ZMO0652 (Flagellar secretion chaperone FliS), Zymomonas mobilis

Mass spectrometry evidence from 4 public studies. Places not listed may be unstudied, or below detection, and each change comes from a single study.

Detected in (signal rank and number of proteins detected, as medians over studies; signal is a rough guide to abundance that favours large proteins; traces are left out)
  cultured cells: #820 of 1600 (2 studies, 780 to 870)

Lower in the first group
  cell pellets of Zymomonas mobilis ZM4 expressing Caulobacter crescentus glycosyl hydrolase GH3; cellobiose-adapted growth vs glucose growth: 2.9× (n=3)
  cell pellets of Zymomonas mobilis ZM4 expressing Caulobacter crescentus glycosyl hydrolase GH3; sucrose-adapted growth vs glucose growth: 1.7× (n=3)
  anaerobic minimal-medium cultures of Zymomonas mobilis ZM4 grown on glucose; ammonium-limited shift to N2 fixation (2 h) vs ammonium-replete control at 2 h: 1.9× (n=2)
  anaerobic minimal-medium cultures of Zymomonas mobilis ZM4 grown on glucose; 6 h vs first sample during ammonium-limited shift to N2 fixation: 2.3× (n=3)
  Zymomonas mobilis ZM4 cultures grown anaerobically; 0.3 M ethanol vs untreated minimal medium: 1.8× (n=3)
  Zymomonas mobilis ZM4 cultures grown anaerobically; 0.6 M ethanol vs untreated minimal medium: 1.9× (n=3)
  Zymomonas mobilis ZM4 cultures grown anaerobically; 0.8 M ethanol vs untreated minimal medium: 1.9× (n=3)
  Zymomonas mobilis ZM4 cultures grown anaerobically; 0.1 M isobutanol vs untreated minimal medium: 1.7× (n=4)
  Zymomonas mobilis ZM4 cultures grown anaerobically; 0.15 M isobutanol vs untreated minimal medium: 2.4× (n=4)